# A0A287KS58, Peroxidase in Hordeum vulgare

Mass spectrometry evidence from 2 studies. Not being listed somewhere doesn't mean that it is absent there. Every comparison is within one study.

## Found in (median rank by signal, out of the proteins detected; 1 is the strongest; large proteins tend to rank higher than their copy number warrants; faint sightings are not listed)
  root; #570 of 1900 (1 study)
  shoot; #990 of 1800 (1 study)
  root tip; #2000 of 3900 (1 study)

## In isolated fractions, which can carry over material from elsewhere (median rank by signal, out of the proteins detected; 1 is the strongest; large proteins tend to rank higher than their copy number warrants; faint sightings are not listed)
  root tip, chromosome-depleted fraction; #1200 of 4200 (1 study)

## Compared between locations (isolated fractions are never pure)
  shoot vs root, untreated, in Hordeum vulgare: 1.7x lower (n=3)